Human plasma proteome at typhoid diagnosis versus before challenge with wild-type Salmonella Typhi

Adult volunteers swallowed wild-type, toxin-producing Salmonella Typhi in a controlled human infection study. Plasma taken when they were diagnosed with typhoid and had bacteria in the blood is compared with plasma from the same participants before challenge. Typhoid toxin is a genotoxin whose CdtB subunit acts as a DNase, activating host DNA damage responses. The fourteen most abundant plasma proteins were removed by immunoaffinity depletion before label-free LC-MS/MS.

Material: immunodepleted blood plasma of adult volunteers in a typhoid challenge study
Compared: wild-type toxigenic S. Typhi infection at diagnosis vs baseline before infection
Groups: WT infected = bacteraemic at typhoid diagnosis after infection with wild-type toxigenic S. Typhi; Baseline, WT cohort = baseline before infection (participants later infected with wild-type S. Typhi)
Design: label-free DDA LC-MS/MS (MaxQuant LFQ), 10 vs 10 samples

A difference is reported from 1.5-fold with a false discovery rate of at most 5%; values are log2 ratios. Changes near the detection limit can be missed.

Of 384 proteins tested, 14 were higher and 6 lower in “WT infected” than in “Baseline, WT cohort”.

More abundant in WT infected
CRP [+3.4]
B2M [+2.3]
LRG1 [+1.7]
TFRC [+1.5]
LBP [+1.5]
ADA2 [+1.4]
APOC3 [+1.4]
APOF [+1.4]
LYZ [+1.0]
OAF [+0.8]
MAN1A1 [+0.8]
GGH [+0.7]
C9 [+0.6]
GPX3 [+0.6]

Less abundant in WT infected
ALB [-0.9]
ALDOA [-0.9]
IGHG1 [-0.8]
NAGLU [-0.8]
APOA4 [-0.7]
COMP [-0.7]

The largest increases are in the acute-phase and innate immune proteins C-reactive protein, LRG1 and LPS-binding protein, along with beta-2-microglobulin, transferrin receptor, apolipoprotein C-III and lysozyme. Infection with a toxin-negative strain raises many of the same proteins, so much of this change reflects infection in general rather than the toxin. Albumin and IgG1 are targets of the depletion column, so their apparent decreases may reflect how efficiently they were removed.